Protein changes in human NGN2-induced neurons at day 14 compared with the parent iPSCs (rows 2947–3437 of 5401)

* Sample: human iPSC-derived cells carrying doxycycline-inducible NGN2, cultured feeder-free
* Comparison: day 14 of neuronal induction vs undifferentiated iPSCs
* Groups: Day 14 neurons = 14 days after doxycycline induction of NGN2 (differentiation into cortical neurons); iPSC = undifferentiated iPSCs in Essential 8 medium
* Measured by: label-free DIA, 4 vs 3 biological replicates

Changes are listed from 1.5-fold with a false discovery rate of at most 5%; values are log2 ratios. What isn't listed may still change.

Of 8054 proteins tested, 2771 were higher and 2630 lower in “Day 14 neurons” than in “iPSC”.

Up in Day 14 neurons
* LDB1 [Q86U70] [+1.4, 4/4 agree]
* TTL [Q8NG68] [+1.4, 4/4 agree]
* EXOC1 [Q9NV70] [+1.4, 4/4 agree]
* TMX3 [Q96JJ7] [+1.4, 4/4 agree]
* DYNC1LI1 [Q9Y6G9] [+1.4, 4/4 agree]
* CDIPT [O14735] [+1.4, 4/4 agree]
* SHC3 [Q92529] [+1.4, 4/4 agree]
* DECR1 [Q16698] [+1.4, 4/4 agree]
* MVK [Q03426] [+1.4, 4/4 agree]
* EPB41 [P11171] [+1.4, 4/4 agree]
* NT5C2 [P49902] [+1.4, 4/4 agree]
* ABCC10 [Q5T3U5] [+1.4, 4/4 agree]
* SLC6A9 [P48067] [+1.4, 4/4 agree]
* SLC52A2 [Q9HAB3] [+1.4, 4/4 agree]
* MTHFR [P42898] [+1.4, 4/4 agree]
* VDAC3 [Q9Y277] [+1.4, 4/4 agree]
* GSK3A [P49840] [+1.4, 4/4 agree]
* SNX18 [Q96RF0] [+1.4, 4/4 agree]
* EPHB1 [P54762] [+1.4, 4/4 agree]
* HECTD3 [Q5T447] [+1.4, 4/4 agree]
* SLC12A7 [Q9Y666] [+1.4, 4/4 agree]
* RRAGA [Q7L523] [+1.4, 4/4 agree]
* PLCB4 [Q15147] [+1.4, 4/4 agree]
* EIF2AK3 [Q9NZJ5] [+1.4, 4/4 agree]
* SLC23A2 [Q9UGH3] [+1.4, 4/4 agree]
* ANTXR2 [P58335] [+1.4, 4/4 agree]
* DTNA [Q9Y4J8] [+1.4, 4/4 agree]
* ABHD17C [Q6PCB6] [+1.4, 4/4 agree]
* VPS50 [Q96JG6] [+1.4, 4/4 agree]
* PCMT1 [P22061] [+1.4, 4/4 agree]
* NEDD4L [Q96PU5] [+1.4, 4/4 agree]
* RNH1 [P13489] [+1.4, 4/4 agree]
* MTCH2 [Q9Y6C9] [+1.4, 4/4 agree]
* IPO13 [O94829] [+1.4, 4/4 agree]
* AKR7A2 [O43488] [+1.4, 4/4 agree]
* ALAD [P13716] [+1.4, 4/4 agree]
* GPR50 [Q13585] [+1.4, 4/4 agree]
* VAC14 [Q08AM6] [+1.4, 4/4 agree]
* RALB [P11234] [+1.4, 4/4 agree]
* UCHL1 [P09936] [+1.4, 4/4 agree]
* PON2 [Q15165] [+1.4, 4/4 agree]
* TBC1D17 [Q9HA65] [+1.4, 4/4 agree]
* KIF1A [Q12756] [+1.4, 4/4 agree]
* FEZ1 [Q99689] [+1.4, 4/4 agree]
* H6PD [O95479] [+1.4, 4/4 agree]
* MOCS2 [O96007] [+1.4, 4/4 agree]
* ABHD5 [Q8WTS1] [+1.4, 4/4 agree]
* SIK2 [Q9H0K1] [+1.4, 4/4 agree]
* NAPA [P54920] [+1.4, 4/4 agree]
* DUSP3 [P51452] [+1.4, 4/4 agree]
* APC2 [O95996] [+1.4, 4/4 agree]
* IFT140 [Q96RY7] [+1.4, 4/4 agree]
* RAB4A [P20338] [+1.4, 4/4 agree]
* OSTM1 [Q86WC4] [+1.4, 3/3 agree]
* PLSCR3 [Q9NRY6] [+1.4, 4/4 agree]
* LAMP2 [P13473] [+1.4, 4/4 agree]
* SH3KBP1 [Q96B97] [+1.4, 4/4 agree]
* RRAGB [Q5VZM2] [+1.4, 4/4 agree]
* SLC7A5 [Q01650] [+1.4, 4/4 agree]
* TUBB [P07437] [+1.4, 4/4 agree]
* ST7 [Q9NRC1] [+1.4, 4/4 agree]
* ACOT9 [Q9Y305] [+1.4, 4/4 agree]
* TMED4 [Q7Z7H5] [+1.4, 4/4 agree]
* LANCL2 [Q9NS86] [+1.4, 4/4 agree]
* PCCA [P05165] [+1.4, 4/4 agree]
* SGSH [P51688] [+1.4, 4/4 agree]
* C6orf89 [Q6UWU4] [+1.4, 4/4 agree]
* MYADM [Q96S97] [+1.4, 4/4 agree]
* AASDHPPT [Q9NRN7] [+1.4, 4/4 agree]
* FERRY3 [Q9NQ89] [+1.4, 4/4 agree]
* OSBPL5 [Q9H0X9] [+1.4, 4/4 agree]
* MAOA [P21397] [+1.4, 4/4 agree]
* NDEL1 [Q9GZM8] [+1.4, 4/4 agree]
* PRKAG1 [P54619] [+1.4, 4/4 agree]
* RNFT2 [Q96EX2] [+1.4, 4/4 agree]
* ENTPD6 [O75354] [+1.4, 4/4 agree]
* ALG10/ALG10B [Q5BKT4] [+1.4, 4/4 agree]
* SH3BGRL3 [Q9H299] [+1.4, 4/4 agree]
* DST [Q03001] [+1.4, 4/4 agree]
* VEZT [Q9HBM0] [+1.4, 4/4 agree]
* GLRX [P35754] [+1.4, 4/4 agree]
* RMND1 [Q9NWS8] [+1.4, 4/4 agree]
* HSPA13 [P48723] [+1.4, 4/4 agree]
* ACOT7 [O00154] [+1.4, 4/4 agree]
* COQ10A [Q96MF6] [+1.4, 4/4 agree]
* KIF3C [O14782] [+1.4, 4/4 agree]
* FER [P16591] [+1.4, 4/4 agree]
* PRKAB2 [O43741] [+1.4, 4/4 agree]
* OCRL [Q01968] [+1.4, 4/4 agree]
* PGBD5 [Q8N414] [+1.4, 4/4 agree]
* EXOC2 [Q96KP1] [+1.4, 4/4 agree]
* AHCYL2 [Q96HN2] [+1.4, 4/4 agree]
* CASD1 [Q96PB1] [+1.4, 4/4 agree]
* CKB [P12277] [+1.4, 4/4 agree]
* ALDH6A1 [Q02252] [+1.4, 4/4 agree]
* PCCB [P05166] [+1.4, 4/4 agree]
* NDUFB8 [O95169] [+1.4, 4/4 agree]
* SMARCC2 [Q8TAQ2] [+1.4, 4/4 agree]
* CDR2L [Q86X02] [+1.4, 4/4 agree]
* RAB14 [P61106] [+1.4, 4/4 agree]
* SFXN1 [Q9H9B4] [+1.4, 4/4 agree]
* TIPRL [O75663] [+1.3, 4/4 agree]
* DOCK5 [Q9H7D0] [+1.3, 4/4 agree]
* CYTH2 [Q99418] [+1.3, 4/4 agree]
* AP3M2 [P53677] [+1.3, 4/4 agree]
* ACTBL2 [Q562R1] [+1.3, 4/4 agree]
* KDM4B [O94953] [+1.3, 4/4 agree]
* TSC2 [P49815] [+1.3, 4/4 agree]
* CRYZL1 [O95825] [+1.3, 4/4 agree]
* VPS11 [Q9H270] [+1.3, 4/4 agree]
* BCAP29 [Q9UHQ4] [+1.3, 4/4 agree]
* FHIP1B [Q8N612] [+1.3, 4/4 agree]
* PPP1R7 [Q15435] [+1.3, 4/4 agree]
* SEC22A [Q96IW7] [+1.3, 4/4 agree]
* RC3H2 [Q9HBD1] [+1.3, 3/3 agree]
* NKIRAS2 [Q9NYR9] [+1.3, 4/4 agree]
* ARL3 [P36405] [+1.3, 4/4 agree]
* ST8SIA3 [O43173] [+1.3, 4/4 agree]
* RGL2 [O15211] [+1.3, 4/4 agree]
* BLTP3A [Q6BDS2] [+1.3, 4/4 agree]
* TBCB [Q99426] [+1.3, 4/4 agree]
* GAMT [Q14353] [+1.3, 4/4 agree]
* PFKFB3 [Q16875] [+1.3, 4/4 agree]
* COMMD7 [Q86VX2] [+1.3, 4/4 agree]
* PAK2 [Q13177] [+1.3, 4/4 agree]
* OXSR1 [O95747] [+1.3, 4/4 agree]
* EXOC3 [O60645] [+1.3, 4/4 agree]
* MECR [Q9BV79] [+1.3, 4/4 agree]
* COMMD5 [Q9GZQ3] [+1.3, 4/4 agree]
* KIF26A [Q9ULI4] [+1.3, 4/4 agree]
* EHD3 [Q9NZN3] [+1.3, 4/4 agree]
* RETREG2 [Q8NC44] [+1.3, 4/4 agree]
* CCM2 [Q9BSQ5] [+1.3, 4/4 agree]
* CLN5 [O75503] [+1.3, 4/4 agree]
* EXOC4 [Q96A65] [+1.3, 4/4 agree]
* RETSAT [Q6NUM9] [+1.3, 4/4 agree]
* BCKDHA [P12694] [+1.3, 4/4 agree]
* NFKBIL1 [Q9UBC1] [+1.3, 4/4 agree]
* INPP5A [Q14642] [+1.3, 4/4 agree]
* MPC2 [O95563] [+1.3, 4/4 agree]
* KIF5B [P33176] [+1.3, 4/4 agree]
* ANKRD54 [Q6NXT1] [+1.3, 4/4 agree]
* TSPYL5 [Q86VY4] [+1.3, 4/4 agree]
* PLEKHA1 [Q9HB21] [+1.3, 4/4 agree]
* ELMOD2 [Q8IZ81] [+1.3, 4/4 agree]
* VIPAS39 [Q9H9C1] [+1.3, 4/4 agree]
* MT-CO2 [P00403] [+1.3, 4/4 agree]
* PPOX [P50336] [+1.3, 4/4 agree]
* VPS16 [Q9H269] [+1.3, 4/4 agree]
* SNX16 [P57768] [+1.3, 4/4 agree]
* NDUFA9 [Q16795] [+1.3, 4/4 agree]
* HARS2 [P49590] [+1.3, 4/4 agree]
* NDUFB4 [O95168] [+1.3, 4/4 agree]
* SDHAF4 [Q5VUM1] [+1.3, 4/4 agree]
* AUH [Q13825] [+1.3, 4/4 agree]
* RADX [Q6NSI4] [+1.3, 4/4 agree]
* LYRM2 [Q9NU23] [+1.3, 4/4 agree]
* AIP [O00170] [+1.3, 4/4 agree]
* PCYOX1 [Q9UHG3] [+1.3, 4/4 agree]
* ABCD1 [P33897] [+1.3, 4/4 agree]
* USP47 [Q96K76] [+1.3, 4/4 agree]
* VPS18 [Q9P253] [+1.3, 4/4 agree]
* DLG3 [Q92796] [+1.3, 4/4 agree]
* TRA2A [Q13595] [+1.3, 4/4 agree]
* ERCC4 [Q92889] [+1.3, 4/4 agree]
* ZDHHC17 [Q8IUH5] [+1.3, 4/4 agree]
* DGLUCY [Q7Z3D6] [+1.3, 4/4 agree]
* HYI [Q5T013] [+1.3, 3/3 agree]
* PLEKHJ1 [Q9NW61] [+1.3, 4/4 agree]
* SLC9A7 [Q96T83] [+1.3, 4/4 agree]
* CNP [P09543] [+1.3, 4/4 agree]
* CERS6 [Q6ZMG9] [+1.3, 4/4 agree]
* DNAJC25 [Q9H1X3] [+1.3, 4/4 agree]
* TTC13 [Q8NBP0] [+1.3, 4/4 agree]
* CDK14 [O94921] [+1.3, 4/4 agree]
* RNF123 [Q5XPI4] [+1.3, 4/4 agree]
* CASP3 [P42574] [+1.3, 4/4 agree]
* TTPAL [Q9BTX7] [+1.3, 4/4 agree]
* OSBPL8 [Q9BZF1] [+1.3, 4/4 agree]
* THEM6 [Q8WUY1] [+1.3, 4/4 agree]
* PFKFB4 [Q16877] [+1.3, 4/4 agree]
* KRAS [P01116] [+1.3, 4/4 agree]
* SCAPER [Q9BY12] [+1.3, 4/4 agree]
* CTSA [P10619] [+1.3, 4/4 agree]
* AKAP10 [O43572] [+1.3, 4/4 agree]
* CMIP [Q8IY22] [+1.3, 4/4 agree]
* MMUT [P22033] [+1.3, 4/4 agree]
* ACTA1 [P68133] [+1.3, 4/4 agree]
* IMPA1 [P29218] [+1.3, 4/4 agree]
* TBC1D16 [Q8TBP0] [+1.3, 4/4 agree]
* RAB39A [Q14964] [+1.3, 4/4 agree]
* CASP9 [P55211] [+1.3, 4/4 agree]
* BLTP1 [Q2LD37] [+1.3, 4/4 agree]
* NAGLU [P54802] [+1.3, 4/4 agree]
* EHD1 [Q9H4M9] [+1.3, 4/4 agree]
* NAGA [P17050] [+1.3, 4/4 agree]
* PGAP4 [Q9BRR3] [+1.3, 4/4 agree]
* SERAC1 [Q96JX3] [+1.3, 4/4 agree]
* VPS13C [Q709C8] [+1.3, 4/4 agree]
* CYB5R4 [Q7L1T6] [+1.3, 4/4 agree]
* RALY [Q9UKM9] [+1.3, 4/4 agree]
* SPAST [Q9UBP0] [+1.3, 4/4 agree]
* DCTN6 [O00399] [+1.3, 4/4 agree]
* ATP5PB [P24539] [+1.3, 4/4 agree]
* RASA3 [Q14644] [+1.3, 4/4 agree]
* ABL2 [P42684] [+1.3, 4/4 agree]
* RASSF2 [P50749] [+1.3, 4/4 agree]
* LACTB [P83111] [+1.3, 4/4 agree]
* NRAS [P01111] [+1.3, 4/4 agree]
* EXOC6B [Q9Y2D4] [+1.3, 4/4 agree]
* DLST [P36957] [+1.3, 4/4 agree]
* PARS2 [Q7L3T8] [+1.3, 4/4 agree]
* CPS1 [P31327] [+1.3, 4/4 agree]
* RIOK3 [O14730] [+1.3, 4/4 agree]
* CBFB [Q13951] [+1.3, 4/4 agree]
* WNK2 [Q9Y3S1] [+1.3, 4/4 agree]
* ACE [P12821] [+1.3, 4/4 agree]
* SETMAR [Q53H47] [+1.3, 4/4 agree]
* BCAT2 [O15382] [+1.3, 4/4 agree]
* CAMK2D [Q13557] [+1.3, 4/4 agree]
* PRUNE1 [Q86TP1] [+1.3, 4/4 agree]
* MT-ND4 [P03905] [+1.3, 4/4 agree]
* CFL2 [Q9Y281] [+1.3, 4/4 agree]
* LIN28B [Q6ZN17] [+1.3, 4/4 agree]
* DCTN4 [Q9UJW0] [+1.3, 4/4 agree]
* FBXO2 [Q9UK22] [+1.3, 4/4 agree]
* UBXN2B [Q14CS0] [+1.3, 4/4 agree]
* AARSD1 [Q9BTE6] [+1.3, 4/4 agree]
* CEP97 [Q8IW35] [+1.3, 4/4 agree]
* STX2 [P32856] [+1.3, 4/4 agree]
* PITPNA [Q00169] [+1.3, 4/4 agree]
* UBA1 [P22314] [+1.3, 4/4 agree]
* AREL1 [O15033] [+1.3, 4/4 agree]
* GGH [Q92820] [+1.3, 4/4 agree]
* KDELR2 [P33947] [+1.3, 4/4 agree]
* SUCLG1 [P53597] [+1.2, 4/4 agree]
* ACOT1 [Q86TX2] [+1.2, 4/4 agree]
* MARK3 [P27448] [+1.2, 4/4 agree]
* PIK3R1 [P27986] [+1.2, 4/4 agree]
* SARDH [Q9UL12] [+1.2, 4/4 agree]
* PEA15 [Q15121] [+1.2, 4/4 agree]
* SEMA4C [Q9C0C4] [+1.2, 4/4 agree]
* ZSCAN18 [Q8TBC5] [+1.2, 4/4 agree]
* TSPAN13 [O95857] [+1.2, 4/4 agree]
* SRC [P12931] [+1.2, 4/4 agree]
* CARS1 [P49589] [+1.2, 4/4 agree]

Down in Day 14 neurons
* CDK12 [Q9NYV4] [-1.3, 4/4 agree]
* NUDT5 [Q9UKK9] [-1.3, 4/4 agree]
* CCDC9 [Q9Y3X0] [-1.2, 4/4 agree]
* CHCHD5 [Q9BSY4] [-1.2, 4/4 agree]
* PPIL2 [Q13356] [-1.2, 4/4 agree]
* TKT [P29401] [-1.2, 4/4 agree]
* RANGAP1 [P46060] [-1.2, 4/4 agree]
* PARD6B [Q9BYG5] [-1.2, 4/4 agree]
* UBN2 [Q6ZU65] [-1.2, 3/3 agree]
* RPE [Q96AT9] [-1.2, 4/4 agree]
* CFDP1 [Q9UEE9] [-1.2, 4/4 agree]
* OLFML3 [Q9NRN5] [-1.2, 4/4 agree]
* IVNS1ABP [Q9Y6Y0] [-1.2, 4/4 agree]
* PUS7 [Q96PZ0] [-1.2, 4/4 agree]
* ZC3H13 [Q5T200] [-1.2, 4/4 agree]
* TAF8 [Q7Z7C8] [-1.2, 3/3 agree]
* RRP7A [Q9Y3A4] [-1.2, 4/4 agree]
* ANKZF1 [Q9H8Y5] [-1.2, 4/4 agree]
* CDKAL1 [Q5VV42] [-1.2, 4/4 agree]
* GNL3 [Q9BVP2] [-1.2, 4/4 agree]
* MSN [P26038] [-1.2, 4/4 agree]
* ZNF93 [P35789] [-1.2, 4/4 agree]
* NCAPD3 [P42695] [-1.2, 4/4 agree]
* TOMM34 [Q15785] [-1.2, 4/4 agree]
* CPOX [P36551] [-1.2, 4/4 agree]
* ZNF480 [Q8WV37] [-1.2, 3/3 agree]
* LTO1 [Q8WV07] [-1.2, 3/3 agree]
* CRIPT [Q9P021] [-1.2, 4/4 agree]
* BIRC6 [Q9NR09] [-1.2, 4/4 agree]
* CSTF1 [Q05048] [-1.2, 4/4 agree]
* RPAP1 [Q9BWH6] [-1.2, 4/4 agree]
* P3H1 [Q32P28] [-1.2, 4/4 agree]
* NHSL1 [Q5SYE7] [-1.2, 4/4 agree]
* NOC4L [Q9BVI4] [-1.2, 4/4 agree]
* FAU [P62861] [-1.2, 4/4 agree]
* LTA4H [P09960] [-1.2, 4/4 agree]
* EGFL7 [Q9UHF1] [-1.2, 2/2 agree]
* SQLE [Q14534] [-1.2, 4/4 agree]
* SSRP1 [Q08945] [-1.2, 4/4 agree]
* MAT2A [P31153] [-1.2, 4/4 agree]
* PAPOLA [P51003] [-1.2, 4/4 agree]
* UBAP2L [Q14157] [-1.2, 4/4 agree]
* LEMD3 [Q9Y2U8] [-1.2, 4/4 agree]
* GNG5 [P63218] [-1.2, 3/3 agree]
* EIF3K [Q9UBQ5] [-1.2, 4/4 agree]
* NOL6 [Q9H6R4] [-1.2, 4/4 agree]
* GPKOW [Q92917] [-1.2, 4/4 agree]
* ECPAS [Q5VYK3] [-1.2, 4/4 agree]
* ORMDL1 [Q9P0S3] [-1.2, 4/4 agree]
* PLCD1 [P51178] [-1.2, 4/4 agree]
* EME1 [Q96AY2] [-1.2, 2/2 agree]
* INIP [Q9NRY2] [-1.2, 4/4 agree]
* PARP1 [P09874] [-1.2, 4/4 agree]
* TUT1 [Q9H6E5] [-1.2, 4/4 agree]
* PDCD2 [Q16342] [-1.2, 4/4 agree]
* CPSF2 [Q9P2I0] [-1.2, 4/4 agree]
* SHKBP1 [Q8TBC3] [-1.2, 2/2 agree]
* SPARC [P09486] [-1.2, 4/4 agree]
* PCYT1B [Q9Y5K3] [-1.2, 4/4 agree]
* TAF15 [Q92804] [-1.2, 4/4 agree]
* APIP [Q96GX9] [-1.2, 3/3 agree]
* NGDN [Q8NEJ9] [-1.2, 4/4 agree]
* DCTD [P32321] [-1.2, 4/4 agree]
* FAT1 [Q14517] [-1.2, 4/4 agree]
* CHMP4A [Q9BY43] [-1.2, 4/4 agree]
* H1-1 [Q02539] [-1.2, 4/4 agree]
* DAG1 [Q14118] [-1.2, 4/4 agree]
* SH3D19 [Q5HYK7] [-1.2, 4/4 agree]
* EXOSC10 [Q01780] [-1.2, 4/4 agree]
* RRP12 [Q5JTH9] [-1.2, 4/4 agree]
* CSE1L [P55060] [-1.2, 4/4 agree]
* NDE1 [Q9NXR1] [-1.2, 3/3 agree]
* ADSL [P30566] [-1.2, 4/4 agree]
* PPHLN1 [Q8NEY8] [-1.2, 4/4 agree]
* SLC4A7 [Q9Y6M7] [-1.2, 4/4 agree]
* YTHDC2 [Q9H6S0] [-1.2, 4/4 agree]
* RNPEP [Q9H4A4] [-1.2, 4/4 agree]
* WDR36 [Q8NI36] [-1.2, 4/4 agree]
* ANKRD17 [O75179] [-1.2, 4/4 agree]
* GEMIN5 [Q8TEQ6] [-1.2, 4/4 agree]
* BOP1 [Q14137] [-1.2, 4/4 agree]
* PAPOLG [Q9BWT3] [-1.2, 4/4 agree]
* UBE2K [P61086] [-1.2, 4/4 agree]
* RPL30 [P62888] [-1.2, 4/4 agree]
* DPH7 [Q9BTV6] [-1.2, 4/4 agree]
* EIF4E2 [O60573] [-1.2, 4/4 agree]
* SCO1 [O75880] [-1.2, 4/4 agree]
* PALS1 [Q8N3R9] [-1.2, 4/4 agree]
* YJU2 [Q9BW85] [-1.2, 4/4 agree]
* NHP2 [Q9NX24] [-1.2, 4/4 agree]
* POLR3K [Q9Y2Y1] [-1.2, 3/3 agree]
* EML3 [Q32P44] [-1.2, 4/4 agree]
* TAF1A [Q15573] [-1.2, 3/3 agree]
* PLRG1 [O43660] [-1.2, 4/4 agree]
* DDX31 [Q9H8H2] [-1.2, 4/4 agree]
* NUP43 [Q8NFH3] [-1.2, 4/4 agree]
* ETV6 [P41212] [-1.2, 4/4 agree]
* SYPL1 [Q16563] [-1.2, 4/4 agree]
* EIF3L [Q9Y262] [-1.2, 4/4 agree]
* EHMT1 [Q9H9B1] [-1.2, 4/4 agree]
* CEP350 [Q5VT06] [-1.2, 4/4 agree]
* CNOT3 [O75175] [-1.2, 4/4 agree]
* SART1 [O43290] [-1.2, 4/4 agree]
* GRSF1 [Q12849] [-1.2, 4/4 agree]
* MPDZ [O75970] [-1.2, 4/4 agree]
* NDC1 [Q9BTX1] [-1.2, 4/4 agree]
* USP39 [Q53GS9] [-1.2, 4/4 agree]
* URB1 [O60287] [-1.2, 4/4 agree]
* RPS13 [P62277] [-1.2, 4/4 agree]
* NGRN [Q9NPE2] [-1.2, 4/4 agree]
* RPP25L [Q8N5L8] [-1.2, 3/3 agree]
* RPL27A [P46776] [-1.2, 4/4 agree]
* CERS2 [Q96G23] [-1.2, 4/4 agree]
* PM20D2 [Q8IYS1] [-1.2, 4/4 agree]
* S100A13 [Q99584] [-1.2, 4/4 agree]
* EIF3H [O15372] [-1.2, 4/4 agree]
* NUDC [Q9Y266] [-1.2, 4/4 agree]
* RPL38 [P63173] [-1.2, 4/4 agree]
* CUEDC2 [Q9H467] [-1.2, 4/4 agree]
* MICU2 [Q8IYU8] [-1.2, 4/4 agree]
* CALB1 [P05937] [-1.2, 4/4 agree]
* EIF6 [P56537] [-1.2, 4/4 agree]
* LIMA1 [Q9UHB6] [-1.2, 4/4 agree]
* VASH2 [Q86V25] [-1.2, 4/4 agree]
* E2F4 [Q16254] [-1.2, 4/4 agree]
* PRPF3 [O43395] [-1.2, 4/4 agree]
* CYP51A1 [Q16850] [-1.2, 4/4 agree]
* PWP2 [Q15269] [-1.2, 4/4 agree]
* CBS [P35520] [-1.2, 4/4 agree]
* ETF1 [P62495] [-1.2, 4/4 agree]
* STAT2 [P52630] [-1.2, 2/2 agree]
* SUPT4H1 [P63272] [-1.2, 4/4 agree]
* PSMC3IP [Q9P2W1] [-1.2, 4/4 agree]
* WAC [Q9BTA9] [-1.2, 4/4 agree]
* PPP4R2 [Q9NY27] [-1.2, 4/4 agree]
* SPC24 [Q8NBT2] [-1.2, 4/4 agree]
* BACC1 [Q8IXM2] [-1.2, 4/4 agree]
* NARF [Q9UHQ1] [-1.2, 2/2 agree]
* WWC3 [Q9ULE0] [-1.2, 2/2 agree]
* POLR1B [Q9H9Y6] [-1.2, 4/4 agree]
* RPL27 [P61353] [-1.2, 4/4 agree]
* AK2 [P54819] [-1.2, 4/4 agree]
* BBX [Q8WY36] [-1.2, 4/4 agree]
* DTX2 [Q86UW9] [-1.2, 4/4 agree]
* EIF2A [Q9BY44] [-1.2, 4/4 agree]
* SP4 [Q02446] [-1.2, 2/2 agree]
* RBM6 [P78332] [-1.2, 4/4 agree]
* ICE2 [Q659A1] [-1.2, 2/2 agree]
* BRIX1 [Q8TDN6] [-1.2, 4/4 agree]
* TCEAL4 [Q96EI5] [-1.2, 4/4 agree]
* NAA25 [Q14CX7] [-1.2, 4/4 agree]
* RFC5 [P40937] [-1.2, 4/4 agree]
* RLIG1 [Q8N999] [-1.2, 4/4 agree]
* ALAS1 [P13196] [-1.2, 4/4 agree]
* GABPA [Q06546] [-1.2, 4/4 agree]
* ARFIP1 [P53367] [-1.2, 4/4 agree]
* ELOA [Q14241] [-1.1, 4/4 agree]
* FDFT1 [P37268] [-1.1, 4/4 agree]
* CREB1 [P16220] [-1.1, 4/4 agree]
* ING3 [Q9NXR8] [-1.1, 4/4 agree]
* TRIM24 [O15164] [-1.1, 4/4 agree]
* HECTD1 [Q9ULT8] [-1.1, 4/4 agree]
* NOC2L [Q9Y3T9] [-1.1, 4/4 agree]
* ZBED1 [O96006] [-1.1, 4/4 agree]
* USP42 [Q9H9J4] [-1.1, 4/4 agree]
* SNRPA [P09012] [-1.1, 4/4 agree]
* RBM25 [P49756] [-1.1, 4/4 agree]
* UNC45A [Q9H3U1] [-1.1, 4/4 agree]
* HAUS7 [Q99871] [-1.1, 2/2 agree]
* CHPF [Q8IZ52] [-1.1, 4/4 agree]
* RAB13 [P51153] [-1.1, 4/4 agree]
* WDR55 [Q9H6Y2] [-1.1, 4/4 agree]
* NIBAN2 [Q96TA1] [-1.1, 4/4 agree]
* WAPL [Q7Z5K2] [-1.1, 4/4 agree]
* SP8 [Q8IXZ3] [-1.1, 3/3 agree]
* SCAMP2 [O15127] [-1.1, 4/4 agree]
* GRID2 [O43424] [-1.1, 3/3 agree]
* RPS17 [P08708] [-1.1, 4/4 agree]
* UTP6 [Q9NYH9] [-1.1, 4/4 agree]
* CCDC6 [Q16204] [-1.1, 4/4 agree]
* RPF1 [Q9H9Y2] [-1.1, 4/4 agree]
* TENT4B [Q8NDF8] [-1.1, 2/2 agree]
* POLR1F [Q3B726] [-1.1, 4/4 agree]
* RIOX1 [Q9H6W3] [-1.1, 4/4 agree]
* SF1 [Q15637] [-1.1, 4/4 agree]
* TBL1XR1 [Q9BZK7] [-1.1, 4/4 agree]
* POU2F1 [P14859] [-1.1, 4/4 agree]
* NFYA [P23511] [-1.1, 4/4 agree]
* LARP7 [Q4G0J3] [-1.1, 4/4 agree]
* IK [Q13123] [-1.1, 4/4 agree]
* CHCHD4 [Q8N4Q1] [-1.1, 4/4 agree]
* CSTF2T [Q9H0L4] [-1.1, 4/4 agree]
* CPSF3 [Q9UKF6] [-1.1, 4/4 agree]
* TMEM161A [Q9NX61] [-1.1, 4/4 agree]
* ITGA2 [P17301] [-1.1, 4/4 agree]
* PFN1 [P07737] [-1.1, 4/4 agree]
* TOE1 [Q96GM8] [-1.1, 4/4 agree]
* HEATR5A [Q86XA9] [-1.1, 4/4 agree]
* MYO19 [Q96H55] [-1.1, 4/4 agree]
* PGM2 [Q96G03] [-1.1, 4/4 agree]
* N4BP2 [Q86UW6] [-1.1, 4/4 agree]
* TMPO [P42166] [-1.1, 4/4 agree]
* LIN28A [Q9H9Z2] [-1.1, 4/4 agree]
* TRIP12 [Q14669] [-1.1, 4/4 agree]
* FBXL12 [Q9NXK8] [-1.1, 4/4 agree]
* EIF1B [O60739] [-1.1, 4/4 agree]
* EFHD1 [Q9BUP0] [-1.1, 3/3 agree]
* ACTR5 [Q9H9F9] [-1.1, 4/4 agree]
* UBIAD1 [Q9Y5Z9] [-1.1, 4/4 agree]
* MYO1D [O94832] [-1.1, 4/4 agree]
* RASSF8 [Q8NHQ8] [-1.1, 4/4 agree]
* PRRC2A [P48634] [-1.1, 4/4 agree]
* EIF3A [Q14152] [-1.1, 4/4 agree]
* NEK3 [P51956] [-1.1, 4/4 agree]
* PYGL [P06737] [-1.1, 4/4 agree]
* CDK5RAP1 [Q96SZ6] [-1.1, 4/4 agree]
* ADSS2 [P30520] [-1.1, 4/4 agree]
* SDAD1 [Q9NVU7] [-1.1, 4/4 agree]
* DCAF8 [Q5TAQ9] [-1.1, 4/4 agree]
* TUBA1C [Q9BQE3] [-1.1, 4/4 agree]
* ATXN2L [Q8WWM7] [-1.1, 4/4 agree]
* LMTK2 [Q8IWU2] [-1.1, 4/4 agree]
* TAF5 [Q15542] [-1.1, 4/4 agree]
* PDSS1 [Q5T2R2] [-1.1, 4/4 agree]
* HNRNPF [P52597] [-1.1, 4/4 agree]
* POLR2A [P24928] [-1.1, 4/4 agree]
* DNAJC9 [Q8WXX5] [-1.1, 4/4 agree]
* DDX49 [Q9Y6V7] [-1.1, 4/4 agree]
* GTF2F1 [P35269] [-1.1, 4/4 agree]
* SNX5 [Q9Y5X3] [-1.1, 4/4 agree]
* MLH1 [P40692] [-1.1, 4/4 agree]
* ITPR2 [Q14571] [-1.1, 4/4 agree]
* CD2BP2 [O95400] [-1.1, 4/4 agree]
* SAP30 [O75446] [-1.1, 4/4 agree]
* BID [P55957] [-1.1, 4/4 agree]
* OPLAH [O14841] [-1.1, 4/4 agree]
* ALYREF [Q86V81] [-1.1, 4/4 agree]
* HMBS [P08397] [-1.1, 4/4 agree]
* SMIM12 [Q96EX1] [-1.1, 4/4 agree]
* ATG14 [Q6ZNE5] [-1.1, 4/4 agree]
* BRAT1 [Q6PJG6] [-1.1, 4/4 agree]
* RSRC2 [Q7L4I2] [-1.1, 4/4 agree]
* SETD6 [Q8TBK2] [-1.1, 3/3 agree]
* EAF1 [Q96JC9] [-1.1, 4/4 agree]
* CAAP1 [Q9H8G2] [-1.1, 4/4 agree]